## Small molecules identified in human breast milk by LC-MS/MS (positive mode)

Human breast milk was analysed as part of a set of human biological reference materials by nontargeted liquid chromatography–tandem mass spectrometry in positive ion mode. Compounds were named by matching their fragment spectra to spectral libraries, so the list covers only molecules that ionize well and have library spectra.

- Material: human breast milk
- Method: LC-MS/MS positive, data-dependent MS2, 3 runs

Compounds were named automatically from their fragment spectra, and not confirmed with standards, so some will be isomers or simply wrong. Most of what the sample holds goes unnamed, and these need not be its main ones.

- Biopterin: identified in 3 of 3 runs
- Methionine sulfoxide: identified in 3 of 3 runs
- pyroGlu-Pro: identified in 3 of 3 runs
- Tyrosine: identified in 3 of 3 runs
- Arginine: identified in 2 of 3 runs
- Glutamic acid: identified in 2 of 3 runs
- Hypaphorine: identified in 2 of 3 runs
- Kynurenine: identified in 2 of 3 runs
- Methionine: identified in 2 of 3 runs
- Phenylacetylglutamine: identified in 2 of 3 runs

Most of the matches are amino acids and their derivatives, such as tyrosine, arginine, methionine and its oxidation product methionine sulfoxide, and the tryptophan catabolite kynurenine. Phenylacetylglutamine is a product of gut microbial phenylalanine metabolism that is conjugated in the host, and hypaphorine most likely comes from the mother's diet.